## Equus caballus PPP1R14C (protein phosphatase 1, regulatory (inhibitor) subunit 14C)

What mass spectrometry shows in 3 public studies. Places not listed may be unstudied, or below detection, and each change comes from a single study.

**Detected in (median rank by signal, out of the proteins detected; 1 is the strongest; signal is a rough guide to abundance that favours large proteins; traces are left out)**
• left atrium	#1200 of 3100 (3 studies, 1000 to 2900)
• left ventricle	#1600 of 3600 (2 studies, 690 to 2500)
• right atrium	#2200 of 3900 (2 studies, 1100 to 3300)
• right ventricle	#2900 of 4600 (1 study)